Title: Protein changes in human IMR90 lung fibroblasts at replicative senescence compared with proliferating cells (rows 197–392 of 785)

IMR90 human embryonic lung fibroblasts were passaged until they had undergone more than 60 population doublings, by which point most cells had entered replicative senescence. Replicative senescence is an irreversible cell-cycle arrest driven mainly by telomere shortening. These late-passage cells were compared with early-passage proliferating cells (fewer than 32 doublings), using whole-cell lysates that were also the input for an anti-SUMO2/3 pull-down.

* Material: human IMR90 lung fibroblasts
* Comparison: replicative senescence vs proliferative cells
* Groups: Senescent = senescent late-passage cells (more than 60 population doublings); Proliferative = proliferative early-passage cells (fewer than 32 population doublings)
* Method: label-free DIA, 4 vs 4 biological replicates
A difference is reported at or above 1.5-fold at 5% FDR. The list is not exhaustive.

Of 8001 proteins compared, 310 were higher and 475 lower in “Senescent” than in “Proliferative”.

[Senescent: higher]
CDCP1 (CUB domain-containing protein 1): 1.8x, 4/4 agree, q=0.0009; TMEM35A (Novel acetylcholine receptor chaperone): 1.8x, 4/4 agree, q=9e-05; TUBA1A (Tubulin alpha-1A chain): 1.8x, 4/4 agree, q=3e-05; HPCAL1 (Hippocalcin-like protein 1): 1.8x, 4/4 agree, q=8e-06; NNMT (Nicotinamide N-methyltransferase): 1.8x, 4/4 agree, q=2e-05; CELF2 (CUGBP Elav-like family member 2): 1.8x, 4/4 agree, q=2e-05; SEMA3C (Semaphorin-3C): 1.8x, 4/4 agree, q=6e-05; CES2 (Cocaine esterase): 1.8x, 4/4 agree, q=7e-05; ARHGEF28 (Rho guanine nucleotide exchange factor 28): 1.8x, 4/4 agree, q=2e-05; IFT20 (Intraflagellar transport protein 20 homolog): 1.8x, 4/4 agree, q=0.0005; PCMTD1 (Protein-L-isoaspartate O-methyltransferase domain-containing protein 1): 1.8x, 4/4 agree, q=0.001; FUCA1 (Tissue alpha-L-fucosidase): 1.8x, 4/4 agree, q=9e-05; CRYL1 (Lambda-crystallin homolog): 1.8x, 4/4 agree, q=0.002; LUM (Lumican): 1.8x, 4/4 agree, q=0.0002; RRM2B (Ribonucleoside-diphosphate reductase subunit M2 B): 1.8x, 4/4 agree, q=9e-06; ACAD11 (Acyl-CoA dehydrogenase family member 11): 1.8x, 4/4 agree, q=0.0002; SLC37A2 (Glucose-6-phosphate exchanger SLC37A2): 1.8x, 4/4 agree, q=0.0002; HINT3 (Adenosine 5'-monophosphoramidase HINT3): 1.8x, 4/4 agree, q=0.0003; SQOR (Sulfide:quinone oxidoreductase, mitochondrial): 1.8x, 4/4 agree, q=5e-06; PAG1 (Phosphoprotein associated with glycosphingolipid-enriched microdomains 1): 1.8x, 4/4 agree, q=0.0006; DGLUCY (D-glutamate cyclase, mitochondrial): 1.8x, 4/4 agree, q=0.002; FBXO44 (F-box only protein 44): 1.8x, 4/4 agree, q=0.001; PSMB9 (Proteasome subunit beta type-9): 1.8x, 4/4 agree, q=5e-05; SLC27A1 (Long-chain fatty acid transport protein 1): 1.8x, 4/4 agree, q=8e-06; AQP11 (Aquaporin-11): 1.8x, 4/4 agree, q=0.002; CDKN2A (Cyclin-dependent kinase inhibitor 2A): 1.8x, 4/4 agree, q=2e-06.
CDC42EP5 (Cdc42 effector protein 5): 1.8x, 4/4 agree, q=0.002; CPED1 (Cadherin-like and PC-esterase domain-containing protein 1): 1.8x, 2/2 agree, q=0.04; NAALADL2 (Inactive N-acetylated-alpha-linked acidic dipeptidase-like protein 2): 1.8x, 4/4 agree, q=8e-05; MMP2 (72 kDa type IV collagenase): 1.8x, 4/4 agree, q=5e-05; FGD4 (FYVE, RhoGEF and PH domain containing 4): 1.8x, 4/4 agree, q=0.0003; ITPRID2 (ITPR interacting domain containing 2): 1.8x, 4/4 agree, q=7e-07; PSD3 (PH and SEC7 domain-containing protein 3): 1.7x, 4/4 agree, q=0.0003; WIPI1 (WD repeat domain phosphoinositide-interacting protein 1): 1.7x, 4/4 agree, q=5e-05; UBL3 (Ubiquitin-like protein 3): 1.7x, 4/4 agree, q=8e-05; NUDT18 (8-oxo-dGDP phosphatase NUDT18): 1.7x, 4/4 agree, q=8e-05; NPTX1 (Neuronal pentraxin-1): 1.7x, 4/4 agree, q=9e-05; PSMB10 (Proteasome subunit beta type-10): 1.7x, 4/4 agree, q=2e-05; COX19 (Cytochrome c oxidase assembly protein COX19): 1.7x, 4/4 agree, q=0.0004; TNFRSF19 (Tumor necrosis factor receptor superfamily member 19): 1.7x, 4/4 agree, q=0.008; PGGHG (Protein-glucosylgalactosylhydroxylysine glucosidase): 1.7x, 4/4 agree, q=0.003; FGF1 (Fibroblast growth factor 1): 1.7x, 4/4 agree, q=0.0006; SAMD9 (Sterile alpha motif domain-containing protein 9): 1.7x, 4/4 agree, q=7e-07; ELFN2 (Protein phosphatase 1 regulatory subunit 29): 1.7x, 4/4 agree, q=0.002; TRADD (Tumor necrosis factor receptor type 1-associated DEATH domain protein): 1.7x, 4/4 agree, q=4e-05; SLC38A7 (Sodium-coupled neutral amino acid transporter 7): 1.7x, 4/4 agree, q=5e-05; FAM162A (Protein FAM162A): 1.7x, 4/4 agree, q=2e-05; CCND1 (G1/S-specific cyclin-D1): 1.7x, 4/4 agree, q=7e-07; SDSL (Serine dehydratase-like): 1.7x, 4/4 agree, q=0.0008; ANXA4 (Annexin A4): 1.7x, 4/4 agree, q=1e-06; COA6 (Cytochrome c oxidase assembly factor 6 homolog): 1.7x, 4/4 agree, q=0.002; HSPG2 (Basement membrane-specific heparan sulfate proteoglycan core protein): 1.7x, 4/4 agree, q=0.004.
CDH13 (Cadherin-13): 1.7x, 4/4 agree, q=8e-05; PODXL (Podocalyxin): 1.7x, 4/4 agree, q=4e-05; NTSR1 (Neurotensin receptor type 1): 1.7x, 4/4 agree, q=0.05; TMEM39A (Transmembrane protein 39A): 1.7x, 4/4 agree, q=0.009; CCND3 (G1/S-specific cyclin-D3): 1.7x, 4/4 agree, q=0.002; BOLA3 (BolA-like protein 3): 1.7x, 4/4 agree, q=0.004; HLA-B (HLA class I histocompatibility antigen, B alpha chain): 1.7x, 4/4 agree, q=1e-05; HTATIP2 (Protein HTATIP2): 1.7x, 4/4 agree, q=5e-06; CLDN1 (Claudin-1): 1.7x, 4/4 agree, q=0.02; ARL5A (ADP-ribosylation factor-like protein 5A): 1.7x, 4/4 agree, q=0.04; PNPO (Pyridoxine-5'-phosphate oxidase): 1.7x, 4/4 agree, q=1e-05; SRPX (Sushi repeat-containing protein SRPX): 1.7x, 4/4 agree, q=0.01; TNFSF4 (Tumor necrosis factor ligand superfamily member 4): 1.7x, 4/4 agree, q=0.0008; CD109 (CD109 antigen): 1.7x, 4/4 agree, q=0.002; CEND1 (Cell cycle exit and neuronal differentiation protein 1): 1.7x, 4/4 agree, q=0.0007; PRSS23 (Serine protease 23): 1.7x, 4/4 agree, q=0.001; SNTB1 (Beta-1-syntrophin): 1.7x, 4/4 agree, q=1e-05; IDUA (Alpha-L-iduronidase): 1.7x, 4/4 agree, q=0.002; NRGN (Neurogranin): 1.7x, 4/4 agree, q=0.002; ALDH1L1 (Cytosolic 10-formyltetrahydrofolate dehydrogenase): 1.7x, 4/4 agree, q=0.004; TMEM14C (Transmembrane protein 14C): 1.7x, 4/4 agree, q=4e-05; RNPEPL1 (Aminopeptidase RNPEPL1): 1.6x, 4/4 agree, q=0.01; PBLD (Phenazine biosynthesis-like domain-containing protein): 1.6x, 4/4 agree, q=0.02; ANXA3 (Annexin A3): 1.6x, 4/4 agree, q=5e-06; VAMP5 (Vesicle-associated membrane protein 5): 1.6x, 4/4 agree, q=1e-05; DUSP3 (Dual specificity protein phosphatase 3): 1.6x, 4/4 agree, q=4e-07.
TTC12 (Tetratricopeptide repeat protein 12): 1.6x, 4/4 agree, q=0.008; LAMA1 (Laminin subunit alpha-1): 1.6x, 4/4 agree, q=0.0002; APOL2 (Apolipoprotein L2): 1.6x, 4/4 agree, q=2e-06; STXBP2 (Syntaxin-binding protein 2): 1.6x, 4/4 agree, q=0.0004; LIPA (Lysosomal acid lipase/cholesteryl ester hydrolase): 1.6x, 4/4 agree, q=1e-05; COA7 (Cytochrome c oxidase assembly factor 7): 1.6x, 4/4 agree, q=0.002; MAST4 (Microtubule-associated serine/threonine-protein kinase 4): 1.6x, 4/4 agree, q=0.002; TMEM119 (Transmembrane protein 119): 1.6x, 4/4 agree, q=0.004; MYLK (Myosin light chain kinase, smooth muscle): 1.6x, 4/4 agree, q=3e-06; LTBP1 (Latent-transforming growth factor beta-binding protein 1): 1.6x, 4/4 agree, q=0.0003; ALDH2 (Aldehyde dehydrogenase, mitochondrial): 1.6x, 4/4 agree, q=1e-06; USP53 (Ubiquitin carboxyl-terminal hydrolase 53): 1.6x, 4/4 agree, q=0.001; EPB41L1 (Band 4.1-like protein 1): 1.6x, 4/4 agree, q=1e-05; OAF (Out at first protein homolog): 1.6x, 4/4 agree, q=0.0004; PRKG1 (cGMP-dependent protein kinase 1): 1.6x, 4/4 agree, q=9e-07; SERPINB1 (Leukocyte elastase inhibitor): 1.6x, 4/4 agree, q=1e-06; AHNAK2 (Protein AHNAK2): 1.6x, 4/4 agree, q=9e-06; PYROXD2 (Pyridine nucleotide-disulfide oxidoreductase domain-containing protein 2): 1.6x, 4/4 agree, q=0.0003; CKB (Creatine kinase B-type): 1.6x, 4/4 agree, q=7e-06; BORCS8 (BLOC-1-related complex subunit 8): 1.6x, 4/4 agree, q=0.007.

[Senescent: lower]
TYMS (Thymidylate synthase): 2.2x, 4/4 agree, q=1e-05; NCAPG2 (Condensin-2 complex subunit G2): 2.2x, 4/4 agree, q=0.0001; GTSE1 (G2 and S phase-expressed protein 1): 2.2x, 4/4 agree, q=0.0006; SLC7A11 (Cystine/glutamate transporter): 2.2x, 4/4 agree, q=1e-05; H1-4 (Histone H1.4): 2.2x, 4/4 agree, q=6e-05; PKMYT1 (Membrane-associated tyrosine- and threonine-specific cdc2-inhibitory kinase): 2.2x, 4/4 agree, q=0.001; CENPU (Centromere protein U): 2.2x, 3/3 agree, q=0.003; LRRC42 (Leucine-rich repeat-containing protein 42): 2.2x, 4/4 agree, q=0.001; ASF1B (Histone chaperone ASF1B): 2.2x, 4/4 agree, q=8e-05; PPP1R13L (RelA-associated inhibitor): 2.2x, 4/4 agree, q=4e-06; FANCG (Fanconi anemia group G protein): 2.2x, 2/2 agree, q=0.04; MEX3A (RNA-binding protein MEX3A): 2.2x, 4/4 agree, q=0.0005; LRR1 (Leucine-rich repeat protein 1): 2.2x, 2/2 agree, q=0.003; RRM2 (Ribonucleoside-diphosphate reductase subunit M2): 2.1x, 4/4 agree, q=3e-06; ANLN (Anillin): 2.1x, 4/4 agree, q=6e-05; CTDSPL2 (CTD small phosphatase-like protein 2): 2.1x, 4/4 agree, q=8e-05; ZNF362 (Zinc finger protein 362): 2.1x, 3/3 agree, q=0.002; NCAPD3 (Condensin-2 complex subunit D3): 2.1x, 4/4 agree, q=2e-05; MMS22L (Protein MMS22-like): 2.1x, 4/4 agree, q=0.0004; NSD2 (Histone-lysine N-methyltransferase NSD2): 2.1x, 4/4 agree, q=7e-07; KIF4A (Chromosome-associated kinesin KIF4A): 2.1x, 4/4 agree, q=8e-06; PHETA2 (Sesquipedalian-2): 2.1x, 4/4 agree, q=0.0001; CDCA5 (Sororin): 2.1x, 4/4 agree, q=0.001; CHAF1A (Chromatin assembly factor 1 subunit A): 2.1x, 4/4 agree, q=6e-05; CRISPLD2 (Cysteine-rich secretory protein LCCL domain-containing 2): 2.1x, 4/4 agree, q=5e-05; PDGFRA (Platelet-derived growth factor receptor alpha): 2.1x, 4/4 agree, q=8e-07.
PLK1 (Serine/threonine-protein kinase PLK1): 2.1x, 4/4 agree, q=5e-05; APCDD1L (Protein APCDD1-like): 2.1x, 4/4 agree, q=6e-05; PRRX2 (Paired mesoderm homeobox protein 2): 2.1x, 2/2 agree, q=0.005; TSPYL5 (Testis-specific Y-encoded-like protein 5): 2.1x, 4/4 agree, q=1e-06; CD320 (CD320 antigen): 2.1x, 4/4 agree, q=1e-06; UBE2T (Ubiquitin-conjugating enzyme E2 T): 2.1x, 4/4 agree, q=3e-05; PRC1 (Protein regulator of cytokinesis 1): 2.1x, 4/4 agree, q=3e-05; KIF2C (Kinesin-like protein KIF2C): 2.1x, 4/4 agree, q=7e-06; FAM111B (Serine protease FAM111B): 2x, 3/3 agree, q=0.002; SHCBP1 (SHC SH2 domain-binding protein 1): 2x, 4/4 agree, q=3e-06; COL2A1 (Collagen alpha-1(II) chain): 2x, 4/4 agree, q=7e-05; MSL2 (E3 ubiquitin-protein ligase MSL2): 2x, 4/4 agree, q=0.0005; CHAF1B (Chromatin assembly factor 1 subunit B): 2x, 4/4 agree, q=1e-05; DIAPH3 (Protein diaphanous homolog 3): 2x, 4/4 agree, q=2e-05; TEX30 (Testis-expressed protein 30): 2x, 4/4 agree, q=5e-05; PTTG1 (Securin): 2x, 3/3 agree, q=0.02; ECT2 (Protein ECT2): 2x, 4/4 agree, q=0.0003; TMEM135 (Transmembrane protein 135): 2x, 2/2 agree, q=0.04; APOBEC3B (DNA dC->dU-editing enzyme APOBEC-3B): 2x, 4/4 agree, q=3e-06; ALKBH2 (DNA oxidative demethylase ALKBH2): 2x, 4/4 agree, q=0.0003; INCENP (Inner centromere protein): 2x, 4/4 agree, q=0.0004; CDCA2 (Cell division cycle-associated protein 2): 2x, 4/4 agree, q=2e-05; SIRT1 (NAD-dependent protein deacetylase sirtuin-1): 2x, 4/4 agree, q=2e-06; VWA5A (von Willebrand factor A domain-containing protein 5A): 2x, 4/4 agree, q=0.0004; POLA1 (DNA polymerase alpha catalytic subunit): 2x, 4/4 agree, q=3e-06; TOPBP1 (DNA topoisomerase 2-binding protein 1): 2x, 4/4 agree, q=0.0002.
FAM83D (Protein FAM83D): 2x, 4/4 agree, q=0.0002; TOP2A (DNA topoisomerase 2-alpha): 2x, 4/4 agree, q=2e-05; SKA3 (Spindle and kinetochore-associated protein 3): 2x, 4/4 agree, q=7e-05; MELK (Maternal embryonic leucine zipper kinase): 2x, 4/4 agree, q=0.0002; TTK (Dual specificity protein kinase TTK): 2x, 4/4 agree, q=0.0004; CCDC71L (Coiled-coil domain-containing protein 71L): 2x, 4/4 agree, q=2e-05; SGO2 (Shugoshin 2): 2x, 3/3 agree, q=0.01; H1-5 (Histone H1.5): 2x, 4/4 agree, q=1e-05; PARP2 (Poly [ADP-ribose] polymerase 2): 2x, 4/4 agree, q=0.0001; USP1 (Ubiquitin carboxyl-terminal hydrolase 1): 2x, 4/4 agree, q=0.006; MCM2 (DNA replication licensing factor MCM2): 2x, 4/4 agree, q=9e-07; POC1A (POC1 centriolar protein homolog A): 2x, 4/4 agree, q=0.01; CENPH (Centromere protein H): 2x, 4/4 agree, q=0.004; MCM3 (DNA replication licensing factor MCM3): 2x, 4/4 agree, q=4e-07; FAM111A (Serine protease FAM111A): 1.9x, 4/4 agree, q=9e-05; PDLIM3 (PDZ and LIM domain protein 3): 1.9x, 4/4 agree, q=0.001; ADARB1 (Double-stranded RNA-specific editase 1): 1.9x, 4/4 agree, q=1e-05; UBE2S (Ubiquitin-conjugating enzyme E2 S): 1.9x, 4/4 agree, q=6e-05; TACC3 (Transforming acidic coiled-coil-containing protein 3): 1.9x, 4/4 agree, q=9e-06; SLFN11 (Schlafen family member 11): 1.9x, 4/4 agree, q=1e-06; ESPNL (Espin-like protein): 1.9x, 4/4 agree, q=0.003; TONSL (Tonsoku-like protein): 1.9x, 4/4 agree, q=0.0007; ING5 (Inhibitor of growth protein 5): 1.9x, 3/3 agree, q=0.0001; DNMT1 (DNA (cytosine-5)-methyltransferase 1): 1.9x, 4/4 agree, q=2e-06; BAZ2B (Bromodomain adjacent to zinc finger domain protein 2B): 1.9x, 2/2 agree, q=0.04; DUT (Deoxyuridine 5'-triphosphate nucleotidohydrolase, mitochondrial): 1.9x, 4/4 agree, q=7e-07.
STEAP2 (Metalloreductase STEAP2): 1.9x, 4/4 agree, q=0.01; NCAPH2 (Condensin-2 complex subunit H2): 1.9x, 4/4 agree, q=3e-05; NR2F1 (COUP transcription factor 1): 1.9x, 4/4 agree, q=1e-06; BUB1B (Mitotic checkpoint serine/threonine-protein kinase BUB1 beta): 1.9x, 4/4 agree, q=0.0002; MCM4 (DNA replication licensing factor MCM4): 1.9x, 4/4 agree, q=7e-07; MEX3B (RNA-binding protein MEX3B): 1.9x, 3/3 agree, q=9e-05; CDCA8 (Borealin): 1.9x, 4/4 agree, q=0.0003; H1-2 (Histone H1.2): 1.9x, 4/4 agree, q=2e-05; MCM7 (DNA replication licensing factor MCM7): 1.9x, 4/4 agree, q=9e-07; CCNB2 (G2/mitotic-specific cyclin-B2): 1.9x, 4/4 agree, q=0.0006; H1-3 (Histone H1.3): 1.9x, 4/4 agree, q=6e-06; CDC25C (M-phase inducer phosphatase 3): 1.9x, 4/4 agree, q=0.0006; TGFB1 (Transforming growth factor beta-1 proprotein): 1.9x, 4/4 agree, q=4e-06; RAD54B (DNA repair and recombination protein RAD54B): 1.9x, 3/3 agree, q=0.01; ABCC3 (ATP-binding cassette sub-family C member 3): 1.9x, 2/2 agree, q=0.04; H2AC21 (Histone H2A type 2-B): 1.9x, 4/4 agree, q=0.0001; FANCD2 (Fanconi anemia group D2 protein): 1.9x, 4/4 agree, q=0.0001; AKAP12 (A-kinase anchor protein 12): 1.9x, 4/4 agree, q=1e-06; RSRC1 (Serine/Arginine-related protein 53): 1.9x, 4/4 agree, q=0.004; SPC25 (Kinetochore protein Spc25): 1.9x, 4/4 agree, q=7e-05.